== Proteome of Salmonella Typhimurium cultured in LB for 4 hours (rows 1–300 of 900) ==

Untreated cultures of Salmonella enterica serovar Typhimurium were grown in LB-based medium and harvested after 4 hours. Whole-cell protein extracts were digested and analysed by label-free data-independent mass spectrometry. Protein amounts were estimated from each protein's three most intense peptides. These cultures are the early-growth reference for a study of how growth stage and a subinhibitory dose of the beta-lactam carbenicillin reshape the proteome.

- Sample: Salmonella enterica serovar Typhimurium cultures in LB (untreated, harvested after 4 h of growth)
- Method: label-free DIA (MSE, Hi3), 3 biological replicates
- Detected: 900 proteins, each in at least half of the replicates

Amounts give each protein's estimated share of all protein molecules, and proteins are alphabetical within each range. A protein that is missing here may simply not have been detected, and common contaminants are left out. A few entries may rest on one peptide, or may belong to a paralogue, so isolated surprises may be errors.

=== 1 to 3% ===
- aspA, Aspartate ammonia-lyase
- groEL, Chaperonin GroEL
- ompA, Outer membrane protein A
- tufA, Elongation factor Tu

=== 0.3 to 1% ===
- aceE, Pyruvate dehydrogenase E1 component
- aceF, Acetyltransferase component of pyruvate dehydrogenase complex
- ahpC, Alkyl hydroperoxide reductase C
- atpA, ATP synthase subunit alpha
- atpD, ATP synthase subunit beta
- cydA, Cytochrome d terminal oxidase_ polypeptide subunit I
- dnaK, Chaperone protein DnaK
- eno, Enolase
- fba, Fructose-bisphosphate aldolase
- frdA, Fumarate reductase flavoprotein subunit
- frr, Ribosome-recycling factor
- fumA, Fumarate hydratase class I, aerobic
- fusA, Elongation factor G
- gapA, Glyceraldehyde-3-phosphate dehydrogenase
- glnH, Glutamine high-affinity transporter
- glpK, Glycerol kinase
- gltA, Citrate synthase
- glyA, Serine hydroxymethyltransferase
- groES, Co-chaperonin GroES
- hns, DNA-binding protein H-NS
- htpG, Chaperone protein HtpG
- hupA, DNA-binding protein HU-alpha
- hupB, DNA-binding protein HU-beta
- icdA, Isocitrate dehydrogenase
- lpdA, Dihydrolipoyl dehydrogenase
- lpp1, Major outer membrane lipoprotein Lpp 1
- maeB, NADP-dependent malic enzyme
- mdh, Malate dehydrogenase
- minD, Cell division inhibitor
- ndk, Nucleoside diphosphate kinase
- pckA, Phosphoenolpyruvate carboxykinase (ATP)
- pflB, Pyruvate formate lyase I_ induced anaerobically
- pgk, Phosphoglycerate kinase
- putA, Bifunctional protein PutA
- rfbH, Lipopolysaccharide biosynthesis protein RfbH
- rplA, Large ribosomal subunit protein uL1
- rplB, Large ribosomal subunit protein uL2
- rplC, Large ribosomal subunit protein uL3
- rplD, Large ribosomal subunit protein uL4
- rplE, Large ribosomal subunit protein uL5
- rplF, Large ribosomal subunit protein uL6
- rplI, Large ribosomal subunit protein bL9
- rplJ, Large ribosomal subunit protein uL10
- rplK, Large ribosomal subunit protein uL11
- rplM, Large ribosomal subunit protein uL13
- rplN, Large ribosomal subunit protein uL14
- rplO, Large ribosomal subunit protein uL15
- rplP, Large ribosomal subunit protein uL16
- rplQ, Large ribosomal subunit protein bL17
- rplS, Large ribosomal subunit protein bL19
- rplU, Large ribosomal subunit protein bL21
- rplV, Large ribosomal subunit protein uL22
- rplX, Large ribosomal subunit protein uL24
- rplY, Large ribosomal subunit protein bL25
- rpmC, Large ribosomal subunit protein uL29
- rpmG, Large ribosomal subunit protein bL33
- rpoA, DNA-directed RNA polymerase subunit alpha
- rpoB, DNA-directed RNA polymerase subunit beta
- rpoC, DNA-directed RNA polymerase subunit beta'
- rpsA, 30S ribosomal protein S1
- rpsB, Small ribosomal subunit protein uS2
- rpsC, Small ribosomal subunit protein uS3
- rpsD, Small ribosomal subunit protein uS4
- rpsE, Small ribosomal subunit protein uS5
- rpsG, Small ribosomal subunit protein uS7
- rpsI, Small ribosomal subunit protein uS9
- rpsJ, Small ribosomal subunit protein uS10
- rpsK, Small ribosomal subunit protein uS11
- rpsM, Small ribosomal subunit protein uS13
- rpsR, Small ribosomal subunit protein bS18
- rpsU, Small ribosomal subunit protein bS21
- sdhA, Succinate dehydrogenase flavoprotein subunit
- sdhB, Succinate dehydrogenase iron-sulfur subunit
- skp, Chaperone protein Skp
- STM0402, Putative thiol-alkyl hydroperoxide reductase
- STM1795, Glutamate dehydrogenase
- STM3601, Putative phosphosugar isomerase
- sucA, 2-oxoglutarate dehydrogenase decarboxylase component
- sucB, Dihydrolipoyllysine-residue succinyltransferase component of 2-oxoglutarate dehydrogenase complex
- sucC, Succinate--CoA ligase [ADP-forming] subunit beta
- sucD, Succinate--CoA ligase
- talB, Transaldolase B
- tig, Trigger factor
- tktA, Transketolase
- tsf, Elongation factor Ts

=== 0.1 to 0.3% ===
- accA, Acetyl-coenzyme A carboxylase carboxyl transferase subunit alpha
- accC, Biotin carboxylase
- ackA, Acetate kinase AckA
- acnB, Aconitate hydratase B
- adhE, Aldehyde-alcohol dehydrogenase
- adk, Adenylate kinase
- agp, Glucose-1-phosphatase
- alaS, Alanine--tRNA ligase
- arcA, Response regulator (OmpR family) in two-component regulatory system with ArcB (Or CpxA)
- asnS, Asparagine--tRNA ligase
- aspC, Aspartate aminotransferase
- atpE, ATP synthase subunit c
- atpF, ATP synthase subunit b
- atpG, ATP synthase gamma chain
- atpH, ATP synthase subunit delta
- bamA, Outer membrane protein assembly factor BamA
- bamB, Outer membrane protein assembly factor BamB
- cheA, Chemotaxis protein CheA
- clpB, Chaperone protein ClpB
- clpP, ATP-dependent Clp protease proteolytic subunit
- crp, cAMP-activated global transcriptional regulator CRP
- cspC, Cold shock-like protein CspC
- cspE, RNA chaperone_ negative regulator of cspA transcription
- cydB, Cytochrome d terminal oxidase polypeptide subunit II
- cyoA, Ubiquinol oxidase subunit 2
- cyoB, Cytochrome o ubiquinol oxidase subunit I
- cysK, Cysteine synthase A
- dapD, 2,3,4,5-tetrahydropyridine-2,6-dicarboxylate N-succinyltransferase
- deoD, Purine nucleoside phosphorylase DeoD-type
- dps, DNA protection during starvation protein
- ecnB, Putative entericidin B
- efp, Elongation factor P
- fabB, 3-oxoacyl-[acyl-carrier-protein] synthase I
- fabF, 3-oxoacyl-[acyl-carrier-protein] synthase 2
- fabG, 3-oxoacyl-[acyl-carrier-protein] reductase FabG
- fabI, Enoyl-[acyl-carrier-protein] reductase [NADH] FabI
- fbp, Fructose-1,6-bisphosphatase class 1
- fkpA, Peptidyl-prolyl cis-trans isomerase
- fljB, Phase 2 flagellin
- frdB, Succinate dehydrogenase iron-sulfur subunit
- ftsH, ATP-dependent zinc metalloprotease FtsH
- ftsZ, Cell division protein FtsZ
- gcvP, Glycine dehydrogenase (decarboxylating)
- gcvT, Aminomethyltransferase
- glmM, Phosphoglucosamine mutase
- glmS, Glutamine--fructose-6-phosphate aminotransferase [isomerizing]
- glnA, Glutamine synthetase
- glnS, Glutamine--tRNA ligase
- gltX, Glutamate--tRNA ligase
- glyS, Glycine--tRNA ligase beta subunit
- gmhA, Phosphoheptose isomerase
- gnd, 6-phosphogluconate dehydrogenase, decarboxylating
- gpmA, 2,3-bisphosphoglycerate-dependent phosphoglycerate mutase
- grcA, Autonomous glycyl radical cofactor
- gst, Glutathionine S-transferase
- hfq, RNA-binding protein Hfq
- hldD, ADP-L-glycero-D-manno-heptose-6-epimerase
- hpf, Ribosome hibernation promoting factor
- hslU, ATP-dependent protease ATPase subunit HslU
- hybC, Hydrogenase-2_ large subunit
- ihfA, Integration host factor subunit alpha
- ileS, Isoleucine--tRNA ligase
- infB, Translation initiation factor IF-2
- infC, Translation initiation factor IF-3
- ispG, 4-hydroxy-3-methylbut-2-en-1-yl diphosphate synthase (flavodoxin)
- kbl, 2-amino-3-ketobutyrate coenzyme A ligase
- kdsA, 2-dehydro-3-deoxyphosphooctonate aldolase
- leuS, Leucine--tRNA ligase
- lipA, Lipoyl synthase
- lldD, L-lactate dehydrogenase
- lsrF, 3-hydroxy-5-phosphonooxypentane-2,4-dione thiolase
- lysS, Lysine--tRNA ligase
- malE, Maltose/maltodextrin-binding periplasmic protein
- manX, Mannose-specific enzyme IIAB
- manZ, Mannose-specific enzyme IID
- metK, S-adenosylmethionine synthase
- metQ, D-methionine-binding lipoprotein MetQ
- mglB, D-galactose/methyl-galactoside binding periplasmic protein MglB
- minE, Cell division topological specificity factor
- mreB, Cell shape-determining protein MreB
- nanA, N-acetylneuraminate lyase
- nrdA, Ribonucleoside-diphosphate reductase 1 subunit alpha
- nrdB, Ribonucleoside-diphosphate reductase 1 subunit beta
- nuoC, NADH-quinone oxidoreductase subunit C/D
- nuoF, NADH-quinone oxidoreductase subunit F
- nuoG, NADH-quinone oxidoreductase subunit G
- nusA, Transcription termination/antitermination protein NusA
- nusG, Transcription termination/antitermination protein NusG
- ompW, Outer membrane protein W
- oppA, Periplasmic oligopeptide-binding protein OppA
- pal, Peptidoglycan-associated protein
- pepD, Aminoacyl-histidine dipeptidase (Peptidase D)
- pgi, Glucose-6-phosphate isomerase
- pheT, Phenylalanine--tRNA ligase beta subunit
- phoP, Virulence transcriptional regulatory protein PhoP
- phsA, Thiosulfate reductase molybdopterin-containing subunit PhsA
- pnp, Polyribonucleotide nucleotidyltransferase
- pps, Phosphoenolpyruvate synthase
- proS, Proline--tRNA ligase
- prs, Ribose-phosphate pyrophosphokinase
- pta, Phosphate acetyltransferase
- ptsG, PTS system glucose-specific EIICB component
- ptsH, Phosphocarrier protein HPr
- ptsI, Phosphoenolpyruvate-protein phosphotransferase
- purA, Adenylosuccinate synthetase
- pykA, Pyruvate kinase II
- pykF, Pyruvate kinase I
- pyrH, Uridylate kinase
- recA, Protein RecA
- rho, Transcription termination factor Rho
- ribH, 6,7-dimethyl-8-ribityllumazine synthase
- ridA, 2-iminobutanoate/2-iminopropanoate deaminase
- rplL, Large ribosomal subunit protein bL12
- rplT, Large ribosomal subunit protein bL20
- rplW, Large ribosomal subunit protein uL23
- rpmA, Large ribosomal subunit protein bL27
- rpmB, Large ribosomal subunit protein bL28
- rpmD, Large ribosomal subunit protein uL30
- rpmF, Large ribosomal subunit protein bL32
- rpsH, Small ribosomal subunit protein uS8
- rpsN, Small ribosomal subunit protein uS14
- rpsP, Small ribosomal subunit protein bS16
- rpsS, Small ribosomal subunit protein uS19
- rpsT, Small ribosomal subunit protein bS20
- secB, Protein-export protein SecB
- serS, Serine--tRNA ligase
- sodA, Superoxide dismutase [Mn]
- sodB, Superoxide dismutase [Fe]
- sra, Stationary-phase-induced ribosome-associated protein
- ssb, Single-stranded DNA-binding protein 1
- sspA, Stringent starvation protein A
- STM1119, NAD(P)H dehydrogenase (quinone)
- STM2340, Putative transketolase
- STM2786, Tricarboxylic transport protein
- STM3138, Putative methyl-accepting chemotaxis protein
- STM3580, Putative inner membrane lipoprotein
- STM4540, Putative glucosamine-fructose-6-phosphate aminotransferase
- stpA, DNA-binding protein StpA
- tar, Methyl-accepting chemotaxis protein II
- tdh, L-threonine 3-dehydrogenase
- thrS, Threonine--tRNA ligase
- tmaR, Pole-localizer protein TmaR
- tolB, Tol-Pal system protein TolB
- tpiA, Triosephosphate isomerase
- tpx, Thiol peroxidase
- trxB, Thioredoxin reductase
- tsx, Nucleoside-specific channel-forming protein Tsx
- ucpA, Oxidoreductase UcpA
- upp, Uracil phosphoribosyltransferase
- ushA, Silent protein UshA(0)
- uspE, Universal stress protein E
- valS, Valine--tRNA ligase
- yaeH, UPF0325 protein YaeH
- yajG, Putative lipoprotein
- yajQ, Cyclic di-GMP-binding protein YajQ
- ydgH, Putative periplasmic protein
- yhcB, Putative periplasmic protein
- yjjK, Putative transport protein
- yqjD, Putative inner membrane protein

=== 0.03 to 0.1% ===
- acrA, Acridine efflux pump
- asd, Aspartate-semialdehyde dehydrogenase
- aspS, Aspartate--tRNA ligase
- bipA, Large ribosomal subunit assembly factor BipA
- cheW, Chemotaxis protein CheW
- crr, PTS system glucose-specific EIIA component
- dcuA, Anaerobic C4-dicarboxylate transporter
- def, Peptide deformylase
- degP, Periplasmic serine endoprotease DegP
- deoC, Deoxyribose-phosphate aldolase
- dolP, Outer membrane lipoprotein DolP
- galU, UTP--glucose-1-phosphate uridylyltransferase
- glpD, Glycerol-3-phosphate dehydrogenase
- glpT, MFS family_ sn-glycerol-3-phosphate transport protein
- gltI, Glutamate/aspartate import solute-binding protein
- hflK, Protein HflK
- hisJ, Histidine-binding periplasmic protein
- ligA, DNA ligase
- lon, Lon protease
- lrp, Leucine-responsive regulatory protein
- mtlA, PTS family_ mannitol-specific enzyme IIABC components
- narG, Nitrate reductase 1_ alpha subunit
- narH, Nitrate reductase 1_ FeS (Beta) subunit
- ompR, DNA-binding dual transcriptional regulator OmpR
- pgm, Phosphoglucomutase
- pyrG, CTP synthase
- rcsB, Transcriptional regulatory protein RcsB
- rcsF, Outer membrane lipoprotein RcsF
- rfbG, CDP-glucose 4,6-dehydratase
- rne, Ribonuclease E
- rpoD, RNA polymerase sigma factor RpoD
- rpsF, Small ribosomal subunit protein bS6
- sdaA, L-serine dehydratase
- sdaB, L-serine dehydratase
- sdaC, Putative HAAAP family serine transport protein
- secY, Protein translocase subunit SecY
- serC, Phosphoserine aminotransferase
- speF, Ornithine decarboxylase isozyme_ inducible
- sthA, Soluble pyridine nucleotide transhydrogenase
- STM1255, Putative ABC transporter periplasmic binding protein
- STM1607, Putative outer membrane lipoprotein
- STM2341, Putative transketolase
- STM4495, Putative type II restriction enzyme_ methylase subunit
- STM4496, Putative ATPase involved in DNA repair
- surA, Chaperone SurA
- tolC, Outer membrane channel
- traT, TraT complement resistance protein
- trg, Methyl-accepting chemotaxis protein III
- tsr, Methyl-accepting chemotaxis protein I
- uspG, Universal stress protein G
- yadF, Carbonic anhydrase
- ybjP, Putative lipoprotein

Translation elongation factors, the GroEL/GroES chaperonin and many ribosomal proteins rank near the top, as expected for growing bacteria. Tricarboxylic acid cycle enzymes such as malate dehydrogenase, citrate synthase, isocitrate dehydrogenase and succinyl-CoA synthetase are also prominent, together with aspartate ammonia-lyase and PEP carboxykinase. This pattern fits cells consuming the amino acids and peptides that LB provides.